== MSANTD2, Myb/SANT-like DNA-binding domain-containing protein 2, Gallus gallus ==

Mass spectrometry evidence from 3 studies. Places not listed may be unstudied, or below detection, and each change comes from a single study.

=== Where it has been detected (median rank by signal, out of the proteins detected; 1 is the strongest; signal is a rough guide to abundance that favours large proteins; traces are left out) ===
* DT40 cells	#2900 of 6100 (1 study)
* chondrogenic micromass culture	#3800 of 5900 (1 study)

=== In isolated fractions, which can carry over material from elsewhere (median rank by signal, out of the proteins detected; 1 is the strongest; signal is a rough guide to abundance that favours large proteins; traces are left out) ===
* DT40 cells, chromatin	#1600 of 5700 (1 study)